# Phaeodactylum tricornutum rpl11 Large ribosomal subunit protein uL11c [A0T0C2]

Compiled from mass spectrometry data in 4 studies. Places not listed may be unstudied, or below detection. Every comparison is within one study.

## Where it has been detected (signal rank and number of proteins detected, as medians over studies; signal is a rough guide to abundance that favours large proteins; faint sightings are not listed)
* cultured cells [rank 420 of 3100 (4 studies, 240 to 710)]
* cultured cells (Phaeodactylum tricornutum with Rhodophyticola sp.) [rank 690 of 4600 (1 study)]
* cultured cells (Phaeodactylum tricornutum with Marinobacter sp.) [rank 730 of 4300 (1 study)]

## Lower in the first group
* Phaeodactylum tricornutum cells acclimated to medium light (200 umol photons m-2 s-1) | CpFTSY knockout vs wild type, both acclimated to medium light | 1.8× (n=5)